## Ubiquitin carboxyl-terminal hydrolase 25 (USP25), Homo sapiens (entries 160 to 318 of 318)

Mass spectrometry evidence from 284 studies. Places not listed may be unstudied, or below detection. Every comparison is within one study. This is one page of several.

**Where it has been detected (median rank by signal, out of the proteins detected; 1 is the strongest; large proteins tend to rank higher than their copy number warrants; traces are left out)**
bone marrow mesenchymal stromal cells [rank 3800 of 5800 (1 study)]
bone marrow mesenchymal stem cells [rank 4200 of 7100 (1 study)]
BT-549 cells [rank 4300 of 7500 (1 study)]
bronchial epithelial cells (Homo sapiens with Severe acute respiratory syndrome-related coronavirus) [rank 3700 of 5400 (1 study)]
PSN1 cells [rank 4700 of 8900 (1 study)]
OCI-AML3 cells [rank 3900 of 6000 (1 study)]
MRC-5 cells (Homo sapiens with Simian adenovirus Y25 with Severe acute respiratory syndrome coronavirus 2) [rank 3800 of 5900 (1 study)]
lentoid bodies [rank 4700 of 8700 (1 study)]
A549 cells [rank 4400 of 7700 (10 studies, middle half 4000 to 4700)]
MM.1S cells [rank 4300 of 7100 (2 studies, 3500 to 5000)]
pelvis [rank 3700 of 5400 (1 study)]
RKO cells [rank 4300 of 7300 (3 studies, 3200 to 4600)]
CD4+ T cells [rank 4500 of 7700 (2 studies, 4400 to 4500)]
ML-2 cells [rank 3900 of 5800 (1 study)]
myocardium [rank 4000 of 6000 (1 study)]
PL-21 cells [rank 3900 of 5700 (1 study)]
OCI-AML5 cells [rank 3900 of 5900 (1 study)]
LX-2 cells [rank 4400 of 7300 (2 studies, 4100 to 4700)]
HAP1 cells [rank 4700 of 8300 (2 studies, 4300 to 5100)]
H460 cells [rank 4200 of 6500 (1 study)]
MEL202 R625G-DEG cells [rank 4600 of 7900 (1 study)]
trophectoderm-like cells [rank 4800 of 8600 (1 study)]
A549-hACE2 cells [rank 4200 of 6700 (1 study)]
HCCLM3 cells [rank 4000 of 5800 (1 study)]
MCF7 and T47D cells [rank 4500 of 7400 (1 study)]
HUVEC-CS cells [rank 4000 of 5900 (1 study)]
MOLM-13 cells [rank 4000 of 5800 (3 studies, 2400 to 5500)]
OCI-AML2 cells [rank 4100 of 6100 (1 study)]
A549-hACE2 cells (Homo sapiens with Severe acute respiratory syndrome coronavirus 2) [rank 4300 of 6700 (1 study)]
MCF7 cells [rank 4700 of 8000 (6 studies, 2000 to 5900)]
GAMG cells [rank 4300 of 6600 (1 study)]
U-937 cells [rank 4000 of 5800 (1 study)]
MCF10A cells [rank 4500 of 7400 (3 studies, 3600 to 5100)]
LP-1 cells [rank 4700 of 8100 (1 study)]
HCT116 cells [rank 4600 of 7600 (6 studies, 2500 to 5500)]
QBI-293 cells [rank 4400 of 7000 (1 study)]
Kasumi-1 cells [rank 4100 of 5900 (1 study)]
cerebral cortex [rank 4200 of 6200 (2 studies, 3800 to 4600)]
liver sinusoidal endothelial cells [rank 4400 of 6800 (1 study)]
HEK293T cells [rank 4800 of 8000 (10 studies, middle half 4000 to 5300)]
cholangiocytes [rank 4700 of 7500 (1 study)]
AsPC-1 cells [rank 4400 of 6700 (1 study)]
leukemic stem/progenitor cells [rank 4800 of 7800 (1 study)]
pancreas [rank 4300 of 6200 (1 study)]
SH-SY5Y cells [rank 5200 of 9000 (2 studies, 5000 to 5400)]
HaCaT cells [rank 5000 of 8400 (3 studies, 3300 to 6100)]
SK-MEL-28 cells [rank 5700 of 11000 (1 study)]
patient-derived tumoroids [rank 4500 of 6600 (1 study)]
head and neck squamous cell carcinoma tumor [rank 5300 of 9200 (1 study)]
U2OS cells [rank 4900 of 8000 (5 studies, 3800 to 6200)]
WM239A cells [rank 4700 of 7200 (1 study)]
microglia [rank 4700 of 7200 (1 study)]
pericytes (Homo sapiens with Human immunodeficiency virus 1 with Severe acute respiratory syndrome coronavirus 2) [rank 4500 of 6500 (1 study)]
OPM-2 cells [rank 5000 of 8100 (1 study)]
HepG2 cells [rank 5000 of 8200 (4 studies, 3000 to 6500)]
T-ALL cells [rank 4800 of 7500 (1 study)]
MIA PaCa-2 cells [rank 4500 of 6500 (2 studies, 4200 to 4700)]
NB1 cells [rank 5100 of 8300 (2 studies, 3500 to 6700)]
pericytes [rank 4500 of 6500 (1 study)]
SW620 cells [rank 4800 of 7300 (2 studies, 4700 to 4900)]
MAST109 cells [rank 5300 of 8700 (1 study)]
pericytes (Homo sapiens with Severe acute respiratory syndrome coronavirus 2) [rank 4500 of 6500 (1 study)]
iPSC-derived retinal pigment epithelium [rank 4900 of 7600 (1 study)]
SW480 cells [rank 5000 of 7900 (1 study)]
iPSC-derived astrocytes [rank 4700 of 6900 (2 studies, 4500 to 4900)]
MEG-01 cells [rank 4900 of 7400 (1 study)]
iPSC-derived neuronal cells [rank 5000 of 7600 (1 study)]
SEM cells [rank 5100 of 8100 (1 study)]
U-87 MG cells [rank 4900 of 7400 (1 study)]
HMy2.C1R cells [rank 5200 of 7700 (1 study)]
mobilized peripheral blood CD34+ cells [rank 5400 of 8300 (1 study)]
Mast97 cells [rank 5500 of 8700 (1 study)]
1BR3-hTERT cells [rank 5100 of 7400 (1 study)]
SNU-C5 cells [rank 5300 of 8000 (1 study)]
ovarian tumor [rank 5700 of 8900 (1 study)]
SNU-C5 cells (Homo sapiens with Escherichia coli) [rank 5800 of 9100 (1 study)]
valve interstitial cells [rank 5300 of 7600 (1 study)]
D283 Med cells [rank 6200 of 9600 (1 study)]
COR-L24 cells [rank 5900 of 8500 (1 study)]
Merkel cell carcinoma xenograft tumor (Homo sapiens with Mus musculus) [rank 6800 of 11000 (1 study)]
A375 cells [rank 6300 of 9000 (1 study)]
prostate cancer cells [rank 6600 of 9600 (1 study)]

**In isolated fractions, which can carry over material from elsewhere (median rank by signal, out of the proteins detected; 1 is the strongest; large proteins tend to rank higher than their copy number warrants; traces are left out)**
HEK293T cells, microsomes [rank 920 of 5600 (1 study)]
brain white matter, myelin [rank 1100 of 4600 (1 study)]

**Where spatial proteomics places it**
cytosol [U2OS cells, HEK293 cells, A549 cells]

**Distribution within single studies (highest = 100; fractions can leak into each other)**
thyroid cancer cells 100, pleura cancer cell lines 98, prostate cancer cell lines 79, kidney cancer cell lines 79, down to urinary tract cancer cells 48
MDA-MB-157 cells 100, SUM149PT cells 80, HCC1143 cells 78, CAL-51 cells 78, down to MCF7 cells 50
HCC1599 cells 100, MDA-MB-468 cells 95, SUM185PE cells 82, MDA-MB-231 cells 81, down to HCC2157 cells 52
MM6 cells 100, UT-7 cells 92, RS4;11 cells 88, SET-2 cells 86, down to NB4 cells 21
TALL-104 cells 100, KOPN-8 cells 86, MHH-CALL-2 cells 85, COG-LL-356h cells 80, down to Jurkat cells 35
K562 cells 100, LPS141 cells 91, A431 cells 73, SK-MEL-147 cells 54, down to Jurkat cells 34
SW1990 cells 100, AsPC-1 cells 32, MIA PaCa-2 cells 30, Panc 10.05 cells 5, down to PANC-1 cells 2
NIH:OVCAR-3 cells 100, KURAMOCHI cells 69, SK-OV-3 cells 65, A2780 cells 48, down to ES-2 cells 29
fractions of HEK293T cells: microsomes 100, whole 36, SEC61b-positive ER membrane vesicles 23

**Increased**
cultured human cells (FamC set) | Torin vs DMSO | 1.3× (n=4)
embryoid bodies differentiated from human HS980 embryonic stem cells vs human HS980 embryonic stem cells | embryoid body differentiation vs undifferentiated stem cells | 1.6× (n=3)
human HCT116 colorectal cancer cells | BRG1 knockout after 8 months vs early time point | 1.4× (n=2)
human Flp-In T-REx HEK293 cells inducibly expressing V5-FLAG-tagged GCase or empty vector | E326K GCase overexpression vs empty vector | 1.8× (n=2)
human HEK293T cells | DMAC1 knockout vs wild type | 1.7× (n=3)
human HEK293T cells | NDUFAF4 knockout vs wild type | 1.6× (n=3)
human HEK293T cells | NDUFB10 knockout vs wild type | 1.7× (n=3)
induced hepatocytes differentiated from human iPSCs in culture vs human induced pluripotent stem cells | induced hepatocytes vs iPSCs, both control | 1.5× (n=5)
human iPSC-derived cardiomyocytes | day 60 vs day 5 of maturation, cTnC D65A mutant | quantified only in D65A day 60 flat (n=3)
immortalized human KM155C25 skeletal muscle satellite cells | differentiation day 4 (96 h) vs proliferating myoblasts (day -1) | 1.4× (n=3)
human MCF7 breast cancer cells | long-term estrogen-deprived (LTED) vs parental, both serum-starved and unstimulated | 1.6× (n=3)
human MCF7 breast cancer cells | long-term estrogen-deprived (LTED) cells in their own estrogen-free medium vs parental cells in normal medium | 2.3× (n=3)
in vitro polarized macrophages derived from blood monocytes of healthy donors | M1 polarization (LPS + IFN-gamma) vs M2 polarization (IL-4 + IL-13) | 2.2× (n=3)
human PC3 prostate cancer cells vs human RWPE-1 benign prostate epithelial cells | PC3 prostate cancer cells vs benign RWPE-1 cells, both in MEM | 1.6× (n=3)
human PC-3 prostate cancer cells | β-boswellic acid (50 µM, 48 h) vs untreated | 1.6× (n=3)
patient-derived organoids from metastatic prostate cancer (line B110L) | olaparib plus abiraterone (24 h) vs untreated | 1.5× (n=2)
human RC-K8 lymphoma cell clones | ZNF217 knockout vs wild type | 1.4× (n=4)
in vitro differentiated human SGBS adipocytes | rosiglitazone vs DMSO (4 days) | 1.6× (n=4)
in vitro differentiated human SGBS adipocytes | rosiglitazone vs DMSO (8 days) | 1.5× (n=3)
human THP-1 monocytic cells | interferon alpha (10 ng/mL, 16 h) vs untreated | 1.3× (n=3)

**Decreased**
10-week cortical organoids differentiated from human induced pluripotent stem cells vs human induced pluripotent stem cells (UCLiOO017-A-1 line) | cortical organoids (IDMA medium) vs undifferentiated iPSCs | 5.7× (n=3)
human HCC827 lung adenocarcinoma cells | gefitinib-resistant HCC827/GR vs parental HCC827 | 1.7× (n=3)
human HEK293T cells | MG132 vs DMSO in complete medium | 1.5× (n=4)
human HEK293T cells | MG132 vs DMSO in cysteine-free medium | 1.5× (n=4)
hepatic progenitor cells (day 9 of differentiation) derived from human embryonic stem cells | HNF4A SUMO consensus motif mutant (K365R, D367A) vs wild type, at day 9 | quantified only in Day 9 WT (n=4)
human HMC3 microglial cells | Torin2 (24 h) vs DMSO | 1.6× (n=3)
H9 human embryonic stem cells differentiating into induced neurons by NGN2 induction | day 1 vs day 0 of neuronal differentiation | 1.3× (n=2)
H9 human embryonic stem cells differentiating into induced neurons by NGN2 induction | day 2 vs day 0 of neuronal differentiation | 1.6× (n=2)
H9 human embryonic stem cells differentiating into induced neurons by NGN2 induction | day 4 vs day 0 of neuronal differentiation | 1.5× (n=2)
H9 human embryonic stem cells differentiating into induced neurons by NGN2 induction | day 6 vs day 0 of neuronal differentiation | 1.8× (n=2); this study has 3 more such comparisons
human iPSC-derived cells carrying doxycycline-inducible NGN2, cultured feeder-free | day 7 of neuronal induction vs undifferentiated iPSCs | 2.4× (n=3)
human iPSC-derived cells carrying doxycycline-inducible NGN2, cultured feeder-free | day 14 of neuronal induction vs undifferentiated iPSCs | 2.4× (n=3)
human KOLF2.1J iPSCs differentiated into neurons in culture | day 3 of neuronal differentiation vs undifferentiated iPSCs | 2.4× (n=5)
human KOLF2.1J iPSCs differentiated into neurons in culture | day 7 of neuronal differentiation vs undifferentiated iPSCs | 4.1× (n=5)
human KOLF2.1J iPSCs differentiated into neurons in culture | day 10 of neuronal differentiation vs undifferentiated iPSCs | 2.3× (n=5)
human KOLF2.1J iPSCs differentiated into neurons in culture | day 14 of neuronal differentiation vs undifferentiated iPSCs | 3.1× (n=5); this study has 2 more such comparisons
human NGN3-inducible iPSC-derived neurons (NGN3m line) differentiated in culture | day 3 vs day 0 of doxycycline-induced NGN3 differentiation | 1.8× (n=3)
human NGN3-inducible iPSC-derived neurons (NGN3m line) differentiated in culture | day 5 vs day 0 of doxycycline-induced NGN3 differentiation | quantified only in Day 0 (n=3)
human NGN3-inducible iPSC-derived neurons (NGN3m line) differentiated in culture | day 5 vs day 3 of doxycycline-induced NGN3 differentiation | quantified only in Day 3 (n=3)
human Ff-I01 iPSCs differentiated into hepatocyte-like cells in 2D culture | day 4 of differentiation vs day 0 iPSCs | 2× (n=2)
human Ff-I01 iPSCs differentiated into hepatocyte-like cells in 2D culture | day 7 of differentiation vs day 0 iPSCs | 2.8× (n=3)
human Ff-I01 iPSCs differentiated into hepatocyte-like cells in 2D culture | day 9 of differentiation vs day 0 iPSCs | 2.6× (n=3)
human Ff-I01 iPSCs differentiated into hepatocyte-like cells in 2D culture | day 11 of differentiation vs day 0 iPSCs | 2.4× (n=3); this study has 3 more such comparisons
human LM3 hepatocellular carcinoma cells | MALAT1 knockdown vs negative control | quantified only in control (n=3)
human LNCaP prostate cancer cells vs human RWPE-1 benign prostate epithelial cells | LNCaP prostate cancer cells vs benign RWPE-1 cells, both in MEM | 1.5× (n=3)
primary human myotubes differentiated in culture from skeletal muscle myoblasts in serum-free medium | IGF1 supplementation vs none, day 9 of differentiation | 1.6× (n=4)
human ReNcell neural stem cells differentiated into neurons | day 18 vs day 0 of neuronal induction, 3D culture | 1.4× (n=2)
tissue-engineered human veins | reconditioning with whole blood vs decellularized | 1.3× (n=15)

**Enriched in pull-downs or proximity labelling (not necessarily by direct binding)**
anti-FLAG pull-downs from human A549 cells | FLAG-Usp25 pull-down vs FLAG tag alone, mock infected | quantified only in Usp25 mock (n=3)
anti-FLAG pull-downs from human A549 cells | FLAG-Usp25 pull-down vs FLAG tag alone, both infected with influenza A H1N1pdm virus | quantified only in Usp25 infected (n=3)
co-immunoprecipitations from human A549-ACE2 cells | anti-SND1 pull-down vs IgG, uninfected cells | 8.2× (n=2)
co-immunoprecipitations from human A549-ACE2 cells | anti-SND1 pull-down vs IgG, SARS-CoV-2 infected cells | 8.5× (n=2)
APEX2 proximity-labelling streptavidin pull-downs from human HEK293 Flp-In T-REx cells | APEX2-ULK1 vs APEX2 alone, both with FIP200 siRNA | 2.5× (n=3)
streptavidin pull-downs from human HEK293T (Flp-In T-REx 293) cells with tetracycline-induced expression of the biotin ligase BirA*, grown with biotin | PSMC2-BirA* pull-down vs BirA* alone | 3.8× (n=4)
anti-HA pull-downs from human SH-SY5Y neuroblastoma cell lysates | HA-Ub-PA probe pull-down vs no-probe control | quantified only in probe, DMSO (n=2)

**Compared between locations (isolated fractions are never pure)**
Homo sapiens CD4+ T cells | nucleus vs cytosol, resting cells | 3.4× lower (n=3)
Homo sapiens CD4+ T cells | membrane/organelle fraction vs cytosol, resting cells | 2.7× lower (n=3)
human HEK293T cells expressing cleavable epitope-tagged SEC61b | microsomes vs cell lysate | 2.7× higher (n=3)
Homo sapiens | KURAMOCHI vs OVSAHO cells | quantified only in KURAMOCHI (n=6)
Homo sapiens | RKO cells vs iPSCs | 1.4× lower (n=3)

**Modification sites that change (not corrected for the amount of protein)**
K254 ubiquitylation (GlyGly on lysine) (Q9UHP3): left atrial appendage tissue of patients undergoing cardiac valve surgery | atrial fibrillation vs sinus rhythm | 1.6× higher (n=3)
K312 ubiquitylation (GlyGly on lysine) (Q9UHP3): left atrial appendage tissue of patients undergoing cardiac valve surgery | atrial fibrillation vs sinus rhythm | 1.6× higher (n=3)
K715 ubiquitylation (GlyGly on lysine) (Q9UHP3): left atrial appendage tissue of patients undergoing cardiac valve surgery | atrial fibrillation vs sinus rhythm | 1.7× higher (n=3)
T1006 phosphorylation (Q9UHP3): human cardiac myocytes (HCM) in culture | 10% serum (10 min) vs untreated | 3.4× lower (n=4)
T149 phosphorylation (Q9UHP3): human BL-2 Burkitt lymphoma cells | 30 min anti-IgM stimulation vs unstimulated, both with DMSO solvent | 1.6× higher (n=2)